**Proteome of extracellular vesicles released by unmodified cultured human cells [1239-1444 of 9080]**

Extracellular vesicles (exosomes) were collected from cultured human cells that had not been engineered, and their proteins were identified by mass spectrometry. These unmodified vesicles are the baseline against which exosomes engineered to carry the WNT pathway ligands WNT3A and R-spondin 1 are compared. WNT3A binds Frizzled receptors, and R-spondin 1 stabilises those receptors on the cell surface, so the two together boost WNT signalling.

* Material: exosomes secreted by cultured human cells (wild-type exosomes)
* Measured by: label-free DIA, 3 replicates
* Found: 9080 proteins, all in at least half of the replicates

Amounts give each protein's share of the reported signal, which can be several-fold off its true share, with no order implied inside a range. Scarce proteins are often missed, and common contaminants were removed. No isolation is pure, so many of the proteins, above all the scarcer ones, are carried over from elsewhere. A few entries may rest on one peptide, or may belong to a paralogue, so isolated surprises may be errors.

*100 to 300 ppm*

| gene | protein | annotated in |
| --- | --- | --- |
| ABCF2 | ATP-binding cassette sub-family F member 2 |  |
| ACAT2 | Acetyl-CoA acetyltransferase, cytosolic | cytoplasm and cytosol |
| ACSL4 | Long-chain-fatty-acid--CoA ligase 4 | mitochondrion and peroxisome |
| ACTR10 | Actin-related protein 10 | cytoplasm and cytoskeleton |
| ADAMTS1 | A disintegrin and metalloproteinase with thrombospondin motifs 1 | secreted and extracellular space |
| ADI1 | Acireductone dioxygenase | cytoplasm and nucleus |
| AFDN | Afadin | cell junction and adherens junction |
| ANAPC7 | Anaphase-promoting complex subunit 7 | cytoplasm and cytoskeleton |
| ANP32A | Acidic leucine-rich nuclear phosphoprotein 32 family member A | nucleus and cytoplasm |
| ANXA2 | Annexin A2 | secreted and extracellular space |
| APMAP | Adipocyte plasma membrane-associated protein | membrane |
| ARF6 | ADP-ribosylation factor 6 | cytoplasm and cytosol |
| ARHGEF12 | Rho guanine nucleotide exchange factor 12 | cytoplasm and membrane |
| ARHGEF2 | Rho guanine nucleotide exchange factor 2 | cytoplasm and cytoskeleton |
| ARHGEF7 | Rho guanine nucleotide exchange factor 7 | cell junction and focal adhesion |
| ARL2 | ADP-ribosylation factor-like protein 2 | mitochondrion and cytoplasm |
| ATP6V1B2 | V-type proton ATPase subunit B, brain isoform | apical cell membrane and melanosome |
| B4GALT4 | Beta-1,4-galactosyltransferase 4 | Golgi and secreted |
| BDH2 | Dehydrogenase/reductase SDR family member 6 | cytoplasm |
| BLMH | Bleomycin hydrolase | cytoplasm and cytoplasmic granule |
| CA11 | Carbonic anhydrase-related protein 11 | secreted |
| CAP1 | Adenylyl cyclase-associated protein 1 | cell membrane |
| CBX3 | Chromobox protein homolog 3 | nucleus |
| CCDC22 | Coiled-coil domain-containing protein 22 | endosome and cytoplasm |
| CDC23 | Cell division cycle protein 23 homolog |  |
| CDC27 | Cell division cycle protein 27 homolog | nucleus and cytoplasm |
| CDK1 | Cyclin-dependent kinase 1 | nucleus and cytoplasm |
| CDK4 | Cyclin-dependent kinase 4 | cytoplasm and nucleus |
| CEP55 | Centrosomal protein of 55 kDa | cytoplasm and cytoskeleton |
| CFL2 | Cofilin-2 | nucleus and cytoplasm |
| CHST12 | Carbohydrate sulfotransferase 12 | Golgi |
| CHUK | Inhibitor of nuclear factor kappa-B kinase subunit alpha | cytoplasm and nucleus |
| CLIC4 | Chloride intracellular channel protein 4 | cytoplasm and cytoskeleton |
| COL26A1 | Collagen alpha-1(XXVI) chain | secreted and extracellular space |
| CORO1B | Coronin-1B | cytoplasm and cytoskeleton |
| CRABP2 | Cellular retinoic acid-binding protein 2 | cytoplasm and endoplasmic reticulum |
| CRMP1 | Dihydropyrimidinase-related protein 1 | cytoplasm and cytoskeleton |
| CSNK2A2 | Casein kinase II subunit alpha' | nucleus and cytoplasm |
| CSTF1 | Cleavage stimulation factor subunit 1 | nucleus |
| CTNNA1 | Catenin alpha-1 | cytoplasm and cytoskeleton |
| CUL2 | Cullin-2 | nucleus |
| CUL5 | Cullin-5 | nucleus |
| DCAF1 | DDB1- and CUL4-associated factor 1 | cytoplasm and nucleus |
| DCUN1D5 | DCN1-like protein 5 | nucleus and cytoplasm |
| DENND4C | DENN domain-containing protein 4C | cytoplasmic vesicle membrane and cell membrane |
| DHX30 | ATP-dependent RNA helicase DHX30 | cytoplasm and mitochondrion |
| DIS3L | DIS3-like exonuclease 1 | cytoplasm |
| DST | Dystonin | cytoplasm and cytoskeleton |
| DYNLL1 | Dynein light chain 1, cytoplasmic | cytoplasm and cytoskeleton |
| EEF1A2 | Elongation factor 1-alpha 2 | endoplasmic reticulum |
| EIF2D | Eukaryotic translation initiation factor 2D | cytoplasm |
| EIPR1 | EARP and GARP complex-interacting protein 1 | Golgi |
| ENAH | Protein enabled homolog | cytoplasm and cytoskeleton |
| EPHA5 | Ephrin type-A receptor 5 | cell membrane and cell projection |
| ERFE | Erythroferrone | secreted |
| EXOC1 | Exocyst complex component 1 | midbody and midbody ring |
| EXOC3 | Exocyst complex component 3 | cytoplasm and perinuclear region |
| EXOC4 | Exocyst complex component 4 | midbody and midbody ring |
| EXOSC6 | Exosome complex component MTR3 | cytoplasm and nucleus |
| EXTL2 | Exostosin-like 2 | endoplasmic reticulum and secreted |
| FAF1 | FAS-associated factor 1 | nucleus |
| FARP1 | FERM, ARHGEF and pleckstrin domain-containing protein 1 | cell membrane and synapse |
| FKRP | Ribitol 5-phosphate transferase FKRP | Golgi and secreted |
| FTH1 | Ferritin heavy chain | cytoplasm and lysosome |
| FUBP1 | Far upstream element-binding protein 1 | nucleus |
| GALK1 | Galactokinase |  |
| GCFC2 | Intron Large complex component GCFC2 | nucleus and nucleoplasm |
| GDF11 | Growth/differentiation factor 11 | secreted |
| GDI1 | Rab GDP dissociation inhibitor alpha | cytoplasm and Golgi |
| GEMIN8 | Gem-associated protein 8 | nucleus and gem |
| GNL3 | Guanine nucleotide-binding protein-like 3 | nucleus and nucleolus |
| GNPNAT1 | Glucosamine 6-phosphate N-acetyltransferase | Golgi and endosome membrane |
| GPC4 | Glypican-4 | cell membrane and secreted |
| GPI | Glucose-6-phosphate isomerase | cytoplasm and secreted |
| GRHPR | Glyoxylate reductase/hydroxypyruvate reductase |  |
| GTF3C3 | General transcription factor 3C polypeptide 3 | nucleus |
| GTPBP1 | GTP-binding protein 1 | cytoplasm |
| H2BC11/H2BC17/H2BC3/… | Histone H2B type 1-J | nucleus and chromosome |
| HADH | Hydroxyacyl-coenzyme A dehydrogenase, mitochondrial | mitochondrion |
| HBS1L | HBS1-like protein | cytoplasm |
| HCFC2 | Host cell factor 2 | cytoplasm and nucleus |
| HS6ST2 | Heparan-sulfate 6-O-sulfotransferase 2 | membrane |
| HTATSF1 | 17S U2 SnRNP complex component HTATSF1 | nucleus and chromosome |
| IFIT5 | Interferon-induced protein with tetratricopeptide repeats 5 | cell projection and ruffle membrane |
| IK | Protein Red | nucleus and nucleoplasm |
| INTS13 | Integrator complex subunit 13 | nucleus and cytoplasm |
| IPO11 | Importin-11 | cytoplasm and nucleus |
| ITGA1 | Integrin alpha-1 | membrane |
| JMJD6 | Bifunctional arginine demethylase and lysyl-hydroxylase JMJD6 | nucleus and nucleoplasm |
| LARP4B | La-related protein 4B | cytoplasm and cytosol |
| LAS1L | Ribosomal biogenesis protein LAS1L | nucleus and nucleolus |
| LIPA | Lysosomal acid lipase/cholesteryl ester hydrolase | lysosome |
| LOXL2 | Lysyl oxidase homolog 2 | secreted and extracellular space |
| LRP2 | Low-density lipoprotein receptor-related protein 2 | apical cell membrane and endosome lumen |
| LTBP4 | Latent-transforming growth factor beta-binding protein 4 | secreted and extracellular space |
| LTV1 | Protein LTV1 homolog | cytoplasm |
| MACROH2A1 | Core histone macro-H2A.1 | nucleus and chromosome |
| MARCKS | Myristoylated alanine-rich C-kinase substrate | cell membrane and cytoplasm |
| MCMBP | Mini-chromosome maintenance complex-binding protein | nucleus |
| MDH1 | Malate dehydrogenase, cytoplasmic | cytoplasm and cytosol |
| MGAT1 | Alpha-1,3-mannosyl-glycoprotein 2-beta-N-acetylglucosaminyltransferase | Golgi and cytoplasm |
| MIA3 | Transport and Golgi organization protein 1 homolog | endoplasmic reticulum |
| MSH6 | DNA mismatch repair protein Msh6 | nucleus and chromosome |
| MTX2 | Metaxin-2 | mitochondrion |
| NAA30 | N-alpha-acetyltransferase 30 | cytoplasm and nucleus |
| NAA35 | N-alpha-acetyltransferase 35, NatC auxiliary subunit | cytoplasm |
| NAA50 | N-alpha-acetyltransferase 50 | cytoplasm and nucleus |
| NAGLU | Alpha-N-acetylglucosaminidase | lysosome |
| NES | Nestin |  |
| NIBAN2 | Protein Niban 2 | cytoplasm and cytosol |
| NISCH | Nischarin | cell membrane and cytoplasm |
| NLN | Neurolysin, mitochondrial | mitochondrion and cytoplasm |
| NRBP1 | Nuclear receptor-binding protein | cytoplasm and cell cortex |
| NRP1 | Neuropilin-1 | secreted and mitochondrion |
| NTPCR | Cancer-related nucleoside-triphosphatase |  |
| NUDCD1 | NudC domain-containing protein 1 | cytoplasm and nucleus |
| NUDT16 | U8 snoRNA-decapping enzyme | nucleus and nucleoplasm |
| NUDT16L1 | Tudor-interacting repair regulator protein | nucleus |
| OGFOD1 | Prolyl 3-hydroxylase OGFOD1 | cytoplasm and nucleus |
| OSBP | Oxysterol-binding protein 1 | cytoplasm and cytosol |
| PARK7 | Parkinson disease protein 7 | cell membrane and cytoplasm |
| PDLIM5 | PDZ and LIM domain protein 5 | postsynaptic density and presynapse |
| PELO | Protein pelota homolog | cytoplasm |
| PEPD | Xaa-Pro dipeptidase |  |
| PHKB | Phosphorylase b kinase regulatory subunit beta | cell membrane |
| PIP4K2C | Phosphatidylinositol 5-phosphate 4-kinase type-2 gamma | endoplasmic reticulum and cytoplasm |
| PLCG1 | 1-phosphatidylinositol 4,5-bisphosphate phosphodiesterase gamma-1 | cell projection and lamellipodium |
| PLEC | Plectin | cytoplasm and cytoskeleton |
| PLK1 | Serine/threonine-protein kinase PLK1 | nucleus and chromosome |
| PLPBP | Pyridoxal phosphate homeostasis protein |  |
| PLXNA1 | Plexin-A1 | cell membrane |
| PNP | Purine nucleoside phosphorylase | cytoplasm |
| PODXL | Podocalyxin | apical cell membrane and cell projection |
| POGZ | Pogo transposable element with ZNF domain | nucleus and chromosome |
| POLA1 | DNA polymerase alpha catalytic subunit | nucleus and cytoplasm |
| POLR3B | DNA-directed RNA polymerase III subunit RPC2 | nucleus and cytoplasm |
| PPP2R2A | Serine/threonine-protein phosphatase 2A 55 kDa regulatory subunit B alpha isoform |  |
| PSME1 | Proteasome activator complex subunit 1 |  |
| PTPRF | Receptor-type tyrosine-protein phosphatase F | membrane |
| PTPRG | Receptor-type tyrosine-protein phosphatase gamma | membrane |
| PTPRK | Receptor-type tyrosine-protein phosphatase kappa | cell junction and adherens junction |
| PTPRZ1 | Receptor-type tyrosine-protein phosphatase zeta | cell membrane and secreted |
| PUS7 | Pseudouridylate synthase 7 homolog | nucleus |
| PYCR3 | Pyrroline-5-carboxylate reductase 3 | cytoplasm |
| QTRT2 | Queuine tRNA-ribosyltransferase accessory subunit 2 | cytoplasm and mitochondrion |
| RAB13 | Ras-related protein Rab-13 | cell membrane and cytoplasmic vesicle membrane |
| RABGAP1 | Rab GTPase-activating protein 1 | cytoplasm and cytosol |
| RALB | Ras-related protein Ral-B | cell membrane and midbody |
| RALGAPB | Ral GTPase-activating protein subunit beta |  |
| RBBP5 | Retinoblastoma-binding protein 5 | nucleus |
| REEP5 | Receptor expression-enhancing protein 5 | endoplasmic reticulum and sarcoplasmic reticulum membrane |
| RFC2 | Replication factor C subunit 2 | nucleus |
| RMND5A | E3 ubiquitin-protein transferase RMND5A | nucleus and nucleoplasm |
| RPAP1 | RNA polymerase II-associated protein 1 | nucleus |
| RPL19 | Large ribosomal subunit protein eL19 | cytoplasm |
| RPL22L1 | Ribosomal protein eL22-like |  |
| RPP25L | Ribonuclease P protein subunit p25-like protein | nucleus |
| RPS26 | Small ribosomal subunit protein eS26 | cytoplasm and cytosol |
| RRP12 | RRP12-like protein | nucleus and nucleolus |
| RTRAF | RNA transcription, translation and transport factor protein | nucleus and cytoplasm |
| SDF4 | 45 kDa calcium-binding protein | Golgi and cytoplasm |
| SEC23B | Protein transport protein Sec23B | cytoplasmic vesicle and copii-coated vesicle membrane |
| SEPHS1 | Selenide, water dikinase 1 | cell membrane and nucleus |
| SF3A2 | Splicing factor 3A subunit 2 | nucleus |
| SGTA | Small glutamine-rich tetratricopeptide repeat-containing protein alpha | cytoplasm and nucleus |
| SHMT1 | Serine hydroxymethyltransferase, cytosolic | cytoplasm |
| SKIC2 | Superkiller complex protein 2 | nucleus and cytoplasm |
| SLITRK5 | SLIT and NTRK-like protein 5 | membrane |
| SMARCC1 | SWI/SNF complex subunit SMARCC1 | nucleus and cytoplasm |
| SNTB2 | Beta-2-syntrophin | membrane and cytoplasmic vesicle |
| SNX1 | Sorting nexin-1 | endosome membrane and Golgi |
| SNX27 | Sorting nexin-27 | early endosome membrane and cytoplasm |
| SPC24 | Kinetochore protein Spc24 | nucleus and chromosome |
| SRPK1 | SRSF protein kinase 1 | cytoplasm and nucleus |
| SRPX | Sushi repeat-containing protein SRPX | cell surface |
| STAG2 | Cohesin subunit SA-2 | nucleus and chromosome |
| SUB1 | Activated RNA polymerase II transcriptional coactivator p15 | nucleus |
| SYPL1 | Synaptophysin-like protein 1 | cytoplasmic vesicle membrane and melanosome |
| TBC1D13 | TBC1 domain family member 13 | membrane and cytoplasm |
| TFPI | Tissue factor pathway inhibitor | secreted and microsome membrane |
| TIA1 | Cytotoxic granule associated RNA binding protein TIA1 | nucleus and cytoplasm |
| TIPRL | TIP41-like protein | cytoplasm |
| TKT | Transketolase |  |
| TMPO | Lamina-associated polypeptide 2, isoform alpha | nucleus and chromosome |
| TP53RK | EKC/KEOPS complex subunit TP53RK | cytoplasm and nucleus |
| TRAPPC6B | Trafficking protein particle complex subunit 6B | Golgi and endoplasmic reticulum |
| TRIM25 | E3 ubiquitin/ISG15 ligase TRIM25 | cytoplasm and stress granule |
| TRIM33 | E3 ubiquitin-protein ligase TRIM33 | nucleus |
| TRIP13 | Pachytene checkpoint protein 2 homolog |  |
| TRMT112 | Multifunctional methyltransferase subunit TRM112-like protein | nucleus and nucleoplasm |
| TRMT1L | tRNA (guanine(27)-N(2))-dimethyltransferase | nucleus and nucleolus |
| TRMT5 | tRNA (guanine(37)-N(1))-methyltransferase | mitochondrion and nucleus |
| TTC1 | Tetratricopeptide repeat protein 1 |  |
| TTI1 | TELO2-interacting protein 1 homolog | cytoplasm |
| UBE2C | Ubiquitin-conjugating enzyme E2 C |  |
| UBE4B | Ubiquitin conjugation factor E4 B | cytoplasm and nucleus |
| UPF2 | Regulator of nonsense transcripts 2 | cytoplasm and perinuclear region |
| URGCP | Up-regulator of cell proliferation | cytoplasm and nucleus |
| VCPIP1 | Deubiquitinating protein VCPIP1 | nucleus and cytoplasm |
| VPS25 | Vacuolar protein-sorting-associated protein 25 | cytoplasm and endosome membrane |
| VPS26A | Vacuolar protein sorting-associated protein 26A | cytoplasm and endosome membrane |
| WDR18 | WD repeat-containing protein 18 | nucleus and nucleolus |
| WDR81 | WD repeat-containing protein 81 | early endosome membrane and late endosome membrane |
| WNK2 | Serine/threonine-protein kinase WNK2 | cytoplasm and cell membrane |
| YOD1 | Ubiquitin thioesterase OTU1 | cytoplasm |
| ZMYND8 | MYND-type zinc finger-containing chromatin reader ZMYND8 | nucleus and chromosome |